# RH32 (DEAD-box ATP-dependent RNA helicase 32), Arabidopsis thaliana

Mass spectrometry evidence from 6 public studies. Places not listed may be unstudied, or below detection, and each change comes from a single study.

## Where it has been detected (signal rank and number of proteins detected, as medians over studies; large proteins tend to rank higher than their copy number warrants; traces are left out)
root: no. 4200 of 7300 (2 studies, 4100 to 4200)

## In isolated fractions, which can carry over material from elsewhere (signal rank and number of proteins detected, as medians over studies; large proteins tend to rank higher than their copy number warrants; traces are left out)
shoot, thylakoids: no. 340 of 2600 (1 study)

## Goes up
phosphate vs phosphate-starved, in Arabidopsis thaliana suspension cell cultures: 5× (n=4)
phosphite vs phosphate-starved, in Arabidopsis thaliana suspension cell cultures: 2.5× (n=4)
phosphate vs phosphite, in Arabidopsis thaliana suspension cell cultures: 1.9× (n=4)
imbibed (48 h) vs after-ripened seeds, monosomal fraction, in seeds of Arabidopsis thaliana accession Col-0: 4.5× (n=3)
imbibed (48 h) vs freshly harvested seeds, polysomal fraction, in seeds of Arabidopsis thaliana accession Col-0: 4.3× (n=3)
48 h phosphate resupply vs continued phosphate starvation, in shoots of Arabidopsis thaliana seedlings: 3.4× (n=4)

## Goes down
Cvi-0 vs Col-0, imbibed seeds, monosomal fraction, in seeds of Arabidopsis thaliana accession Cvi-0 vs seeds of Arabidopsis thaliana accession Col-0: 3.6× (n=3)
Cvi-0 vs Col-0, imbibed seeds, polysomal fraction, in seeds of Arabidopsis thaliana accession Cvi-0 vs seeds of Arabidopsis thaliana accession Col-0: 2.2× (n=3)
nitrogen starvation vs control with nitrogen, in atg7 knockout, in Arabidopsis thaliana plants: quantified only in atg7 control (n=4)